RPA2 – Replication protein A 32 kDa subunit in Homo sapiens (entries 1 to 234 of 937)

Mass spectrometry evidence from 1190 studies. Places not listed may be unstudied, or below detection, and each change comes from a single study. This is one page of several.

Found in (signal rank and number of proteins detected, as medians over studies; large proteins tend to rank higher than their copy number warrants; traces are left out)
- prostate cancer organoids	no. 36 of 7100 (1 study)
- Merkel cell carcinoma xenograft tumor (Homo sapiens with Mus musculus)	no. 200 of 11000 (1 study)
- HEK293 Flp-In cells	no. 460 of 8400 (1 study)
- memory T cells	no. 430 of 5500 (1 study)
- Flp-In 293 cells	no. 560 of 7700 (1 study)
- imBMEP-A cells	no. 410 of 3500 (1 study)
- hematopoietic stem cells	no. 410 of 3500 (1 study)
- telencephalic organoids	no. 560 of 5900 (1 study)
- chronic lymphocytic leukemia cells	no. 450 of 3800 (3 studies, 450 to 610)
- U1 cells (Homo sapiens with Human immunodeficiency virus 1)	no. 590 of 6400 (1 study)
- naive T cells	no. 570 of 5400 (1 study)
- Ewing sarcoma cells	no. 710 of 7300 (1 study)
- mammary epithelial and breast cancer cell lines	no. 550 of 4300 (1 study)
- blastocyst	no. 640 of 5800 (1 study)
- 2-cell embryo	no. 650 of 6100 (1 study)
- MUTZ-3 cells	no. 540 of 4200 (1 study)
- OMM2.5 cells	no. 500 of 3400 (1 study)
- LP-1 cells	no. 790 of 8100 (1 study)
- BLM cells	no. 770 of 7700 (1 study)
- Expi293F cells	no. 510 of 3400 (1 study)
- epithelial cells	no. 480 of 2900 (1 study)
- germinal vesicle oocytes	no. 700 of 6000 (1 study)
- neural progenitor cells	no. 750 of 6500 (4 studies, 520 to 1000)
- LX-2 cells	no. 810 of 7300 (2 studies, 530 to 1100)
- MO3.13 cells	no. 420 of 2000 (3 studies, 190 to 1300)
- SK-MEL-2 cells	no. 780 of 6600 (1 study)
- KM12SM cells	no. 800 of 6700 (1 study)
- EBC-1 cells	no. 700 of 5000 (2 studies, 350 to 1000)
- NT2-D1 cells	no. 690 of 4800 (1 study)
- CD8+ T cell clones	no. 540 of 2800 (1 study)
- CD4+CCR6+ T cells	no. 720 of 5000 (1 study)
- lymphoma cell lines	no. 980 of 9100 (1 study)
- HEK293T cells	no. 760 of 5200 (47 studies, middle half 600 to 1000)
- HMy2.C1R cells	no. 930 of 7700 (1 study)
- trophectoderm-like cells	no. 990 of 8600 (1 study)
- neural stem cells	no. 980 of 8400 (2 studies, 910 to 1000)
- KM12C cells	no. 890 of 6800 (1 study)
- AC16 cells	no. 870 of 6500 (2 studies, 640 to 1100)
- A1847 cells	no. 720 of 4400 (1 study)
- HMEC-1 cells	no. 630 of 3300 (1 study)
- IMR-32 cells	no. 620 of 3200 (1 study)
- CD4+ CAR-T cells	no. 790 of 5100 (1 study)
- T-ALL cells	no. 770 of 4800 (2 studies, 700 to 830)
- CD34+ hematopoietic stem/progenitor cells	no. 930 of 7000 (1 study)
- frontal lobe	no. 610 of 3000 (1 study)
- WaGa cells (Homo sapiens with Merkel cell polyomavirus)	no. 720 of 4200 (1 study)
- HL-60 cells	no. 820 of 5400 (5 studies, 230 to 1300)
- U937 cells	no. 820 of 5400 (6 studies, 600 to 2100)
- OPM-2 cells	no. 1000 of 8100 (1 study)
- neural stem cell spheroids	no. 580 of 2600 (1 study)
- LPS141 cells	no. 920 of 6600 (1 study)
- Huh7 xenograft tumor (Homo sapiens with Mus musculus)	no. 750 of 4400 (1 study)
- RPMI-8226 cells	no. 900 of 6200 (2 studies, 730 to 1100)
- P12-ICHIKAWA cells	no. 660 of 3300 (1 study)
- patient-derived glioblastoma cells	no. 730 of 4100 (1 study)
- HEK293 cells	no. 860 of 5500 (51 studies, middle half 580 to 1100)
- mobilized peripheral blood CD34+ cells	no. 1100 of 8300 (1 study)
- AML blasts	no. 880 of 5800 (2 studies, 820 to 940)
- 293T cells	no. 850 of 5400 (2 studies, 680 to 1000)
- induced regulatory T cells	no. 690 of 3500 (1 study)
- brain organoids (Homo sapiens with Oropouche virus)	no. 850 of 5200 (1 study)
- LOUCY cells	no. 710 of 3600 (1 study)
- SK-MEL-147 cells	no. 1100 of 8000 (1 study)
- 293T cells (Homo sapiens with Severe acute respiratory syndrome coronavirus 2)	no. 1000 of 7600 (1 study)
- peripheral blood leukocytes	no. 770 of 4100 (1 study)
- KARPAS-45 cells	no. 710 of 3400 (1 study)
- CD34+ bone marrow cells	no. 780 of 4100 (1 study)
- SU-DIPGXIII cells	no. 630 of 2600 (1 study)
- leukemic stem/progenitor cells	no. 1100 of 7800 (1 study)
- umbilical cord blood	no. 580 of 2200 (1 study)
- JeKo-1 cells	no. 920 of 5500 (1 study)
- H460 cells	no. 860 of 4800 (2 studies, 810 to 900)
- OV81.2 cells	no. 1100 of 7200 (1 study)
- MV4-11 cells	no. 990 of 6300 (6 studies, 650 to 2700)
- SUP-T1 cells	no. 650 of 2700 (2 studies)
- HMC3 cells	no. 1100 of 8100 (2 studies, 840 to 1400)
- OCI-AML3 cells	no. 820 of 4300 (3 studies, 580 to 890)
- conventional CD4+ T cells	no. 680 of 3000 (1 study)
- CCRF-CEM cells	no. 760 of 3600 (1 study)
- endothelial colony forming cells	no. 1200 of 8300 (1 study)
- HAP1 cells	no. 1100 of 7000 (12 studies, middle half 870 to 1700)
- activated CD4+ T cells	no. 740 of 3400 (1 study)
- articular chondrocytes	no. 1100 of 7200 (1 study)
- MOLT-16 cells	no. 740 of 3400 (1 study)
- pluripotent stem cells	no. 960 of 5600 (1 study)
- MOLM-13 cells	no. 900 of 4800 (4 studies, 700 to 1400)
- MelJuSo cells	no. 910 of 5000 (2 studies, 700 to 1100)
- PL-21 cells	no. 980 of 5700 (1 study)
- A2780 cells	no. 1000 of 6100 (4 studies, 630 to 1500)
- 1321N1 cells	no. 1300 of 11000 (1 study)
- A431 cells	no. 1000 of 6200 (4 studies, 980 to 1900)
- prostate tumor orthograft (Homo sapiens with Mus musculus)	no. 710 of 3000 (1 study)
- HUVEC-CS cells	no. 1000 of 5900 (1 study)
- EOL-1 cells	no. 1000 of 5900 (1 study)
- HT-1080 cells	no. 940 of 5000 (5 studies, 660 to 2400)
- peripheral blood mononuclear cells	no. 1000 of 5900 (5 studies, 710 to 2700)
- OECM-1 cells	no. 1100 of 6700 (1 study)
- bone marrow leukemic blasts	no. 620 of 2200 (1 study)
- T cells	no. 820 of 3700 (7 studies, 580 to 1900)
- H441 cells	no. 1200 of 7600 (3 studies, 1100 to 1700)
- HEL cells	no. 990 of 5500 (1 study)
- OCI-AML2 cells	no. 980 of 5200 (2 studies, 770 to 1200)
- NB4 cells	no. 950 of 4900 (2 studies, 840 to 1100)
- HEL92.1.7 cells	no. 1000 of 5800 (1 study)
- H1299 cells	no. 1200 of 7300 (3 studies, 780 to 1400)
- regulatory T cells	no. 760 of 3100 (1 study)
- HGEK-16 gingival keratinocytes (Homo sapiens with Aggregatibacter actinomycetemcomitans)	no. 790 of 3300 (1 study)
- skin tumor	no. 1100 of 6500 (1 study)
- medulloblastoma	no. 1200 of 7700 (2 studies, 1100 to 1300)
- UT-7 cells	no. 1100 of 5900 (1 study)
- SD-1 cells	no. 1000 of 5700 (1 study)
- MFM223 and MDA-MB-231 cells	no. 1200 of 6900 (1 study)
- SH-SY5Y cells	no. 1200 of 7100 (16 studies, middle half 750 to 1700)
- BEAS-2B cells	no. 1000 of 5100 (2 studies, 510 to 1500)
- SIG-M5 cells	no. 1100 of 5800 (1 study)
- SW48 cells	no. 820 of 3400 (1 study)
- SK-MEL-239 cells	no. 960 of 4700 (1 study)
- pancreatic stellate cells	no. 920 of 4200 (1 study)
- brain endothelial cells	no. 1300 of 8500 (1 study)
- osteosarcoma cells	no. 1200 of 7100 (1 study)
- HPB-ALL cells	no. 810 of 3200 (1 study)
- iPSC-derived cardiac cells	no. 1200 of 6800 (1 study)
- CD3+ T cells	no. 800 of 3100 (1 study)
- peripheral blood leukemia cells	no. 1100 of 5600 (3 studies, 1000 to 1200)
- HSB-2 cells	no. 830 of 3300 (1 study)
- KURAMOCHI cells	no. 1000 of 5100 (1 study)
- K562 cells	no. 1100 of 5900 (24 studies, middle half 850 to 1400)
- CD4+ T cells	no. 1000 of 5200 (4 studies, 860 to 1200)
- iPSC-derived midbrain progenitor cells	no. 1200 of 6700 (1 study)
- SaOS-2 cells	no. 1200 of 7000 (1 study)
- DKFZ-BT66 cells	no. 1100 of 5700 (1 study)
- PEER cells	no. 840 of 3400 (1 study)
- SW620 cells	no. 1000 of 5000 (6 studies, 920 to 1500)
- OVCAR-8 cells	no. 1100 of 6000 (3 studies, 730 to 2400)
- A549-ACE2 cells	no. 1100 of 5700 (3 studies, 620 to 2100)
- SKM-1 cells	no. 1100 of 6000 (1 study)
- medulloblastoma tumor	no. 1300 of 8300 (1 study)
- Jurkat cells	no. 1100 of 5900 (18 studies, middle half 620 to 1400)
- LGG275 astrocytoma cells	no. 1100 of 5300 (1 study)
- A549-ACE2 cells (Homo sapiens with Severe acute respiratory syndrome-related coronavirus)	no. 1100 of 5700 (1 study)
- KG-1 cells	no. 1200 of 6000 (1 study)
- LN-18 cells	no. 720 of 2300 (1 study)
- AC16 cells (Homo sapiens with Severe acute respiratory syndrome coronavirus 2)	no. 1000 of 4400 (1 study)
- SK-N-BE(2)-C cells	no. 1000 of 4700 (1 study)
- NCI-H2030 cells	no. 1100 of 5600 (2 studies, 1100 to 1200)
- HGEK-16 gingival keratinocytes (Homo sapiens with Aggregatibacter aphrophilus)	no. 880 of 3300 (1 study)
- naive B cells	no. 880 of 3300 (2 studies, 680 to 1100)
- 143B cells	no. 1000 of 4500 (1 study)
- PeTa cells	no. 930 of 3700 (1 study)
- Mono-Mac-6 cells	no. 1200 of 6000 (1 study)
- Caco-2 cells	no. 1100 of 4900 (6 studies, 650 to 1500)
- 2102Ep cells	no. 870 of 3200 (1 study)
- Ishikawa cells	no. 1100 of 5400 (2 studies, 1000 to 1200)
- SW480 cells	no. 1300 of 6700 (8 studies, middle half 910 to 1400)
- A549-ACE2 cells (Homo sapiens with Severe acute respiratory syndrome coronavirus 2)	no. 1200 of 5700 (3 studies, 640 to 2100)
- peripheral blood AML blasts	no. 1200 of 5500 (1 study)
- thymus	no. 860 of 3100 (1 study)
- MDA-MB-436 cells	no. 630 of 1600 (1 study)
- mature monocyte-derived dendritic cells	no. 960 of 3800 (1 study)
- iPSC-derived myoblasts	no. 1200 of 5700 (1 study)
- ventricular zone	no. 800 of 2600 (1 study)
- RS4;11 cells	no. 1200 of 5800 (1 study)
- lung endothelial cells	no. 1500 of 8500 (1 study)
- PLB-985 cells	no. 1200 of 5900 (1 study)
- adrenal medulla	no. 780 of 2400 (1 study)
- prostate	no. 1100 of 4700 (2 studies, 1000 to 1100)
- OCI cells	no. 850 of 2900 (1 study)
- MD55A3 cells	no. 1400 of 7700 (1 study)
- QBI-293 cells	no. 1300 of 7000 (1 study)
- SK-MEL-28 cells	no. 1300 of 7000 (2 studies, 1000 to 1700)
- epidermis	no. 820 of 2600 (1 study)
- HGEK-16 gingival keratinocytes (Homo sapiens with Aggregatibacter aphrophilus with Aggregatibacter actinomycetemcomitans)	no. 930 of 3300 (1 study)
- CD8+ CAR-T cells	no. 1300 of 6400 (1 study)
- induced pluripotent stem cells	no. 1400 of 7200 (19 studies, middle half 1000 to 1600)
- Kasumi-1 cells	no. 1100 of 4500 (3 studies, 940 to 2100)
- liver endothelial cells	no. 1500 of 8400 (1 study)
- endometrium	no. 1000 of 4000 (1 study)
- ECRF24 cells	no. 940 of 3300 (1 study)
- NCI-H292 cells	no. 1300 of 6000 (1 study)
- kidney endothelial cells	no. 1500 of 8500 (1 study)
- DU145 cells	no. 1300 of 6200 (2 studies, 1200 to 1400)
- cardiac endothelial cells	no. 1500 of 8400 (1 study)
- cerebellum	no. 1000 of 3700 (3 studies, 890 to 1900)
- A549 cells (Homo sapiens with Human adenovirus C serotype 5)	no. 1200 of 5600 (1 study)
- cartilage chondrocytes	no. 920 of 3100 (1 study)
- SeAx cells	no. 970 of 3500 (1 study)
- NBL-S cells	no. 1000 of 3900 (1 study)
- AML cells	no. 1300 of 6000 (3 studies, 700 to 1700)
- ALL-SIL cells	no. 960 of 3300 (1 study)
- NLF cells	no. 1000 of 3600 (1 study)
- NCI-H1975 cells	no. 1200 of 5500 (2 studies, 1000 to 1500)
- AMO-1 cells	no. 1200 of 5300 (1 study)
- A375 cells	no. 1300 of 5600 (14 studies, middle half 920 to 1800)
- HCT116 cells	no. 1200 of 5100 (34 studies, middle half 900 to 1600)
- iPSC-derived cardiomyocytes	no. 1300 of 6000 (7 studies, 800 to 4200)
- LS180 cells	no. 1800 of 11000 (1 study)
- HCT-15 cells	no. 1300 of 5900 (2 studies, 790 to 1800)
- H9 embryonic stem cells	no. 1100 of 4600 (1 study)
- BT40 cells	no. 1200 of 4600 (1 study)
- monocyte-derived mature dendritic cells	no. 1100 of 3900 (1 study)
- microglia	no. 1500 of 7200 (1 study)
- Ramos cells	no. 1200 of 4500 (5 studies, 680 to 1300)
- double-positive cells	no. 1300 of 5800 (1 study)
- SET-2 cells	no. 1300 of 5900 (1 study)
- CD8+ T cells	no. 840 of 2400 (4 studies, 520 to 1500)
- naive pluripotent stem cells	no. 1100 of 4300 (1 study)
- KG-1a cells	no. 1300 of 6000 (1 study)
- MM6 cells	no. 1300 of 5900 (1 study)
- iPSC-derived dopaminergic neurons	no. 1600 of 8800 (1 study)
- T-REx-293 cells	no. 1500 of 7100 (2 studies, 1200 to 1700)
- iPSC-derived neurons	no. 1400 of 6800 (6 studies, 1100 to 2600)
- neural retina	no. 500 of 810 (1 study)
- ME-1 cells	no. 1300 of 5800 (1 study)
- OCI-AML5 cells	no. 1400 of 5900 (1 study)
- MM.1S cells	no. 1300 of 5600 (8 studies, middle half 980 to 1700)
- NCH82 cells	no. 900 of 2600 (1 study)
- SK-N-BE(2) cells (Homo sapiens with Human alphaherpesvirus 3)	no. 1300 of 5600 (1 study)
- HK-2 cells (Homo sapiens with Severe acute respiratory syndrome coronavirus 2)	no. 1200 of 4300 (1 study)
- cultured cancer cells	no. 1600 of 8300 (1 study)
- stratum corneum	no. 1100 of 3500 (1 study)
- VCaP cells	no. 1400 of 6300 (2 studies, 970 to 1900)
- melanoma	no. 1500 of 7300 (3 studies, 820 to 2800)
- SCaBER cells	no. 1300 of 5400 (1 study)
- acute myeloid leukemia cells	no. 1200 of 4300 (1 study)
- THP-1 cells (Homo sapiens with Semliki Forest virus)	no. 1300 of 4900 (1 study)
- B-ALL cells	no. 770 of 1800 (1 study)
- myotubes	no. 1300 of 4800 (1 study)
- ABC-1 cells	no. 1000 of 3300 (1 study)
- Huh1 cells	no. 1400 of 5900 (2 studies, 1200 to 1500)
- HGEK-16 gingival keratinocytes	no. 1000 of 3100 (1 study)
- H1944 cells	no. 940 of 2700 (1 study)
- NCI-H660 cells	no. 1800 of 9500 (1 study)
- mature monocyte-derived dendritic cells (Homo sapiens with human herpesvirus 1)	no. 1100 of 3800 (1 study)
- IMR-90 cells	no. 1600 of 7500 (1 study)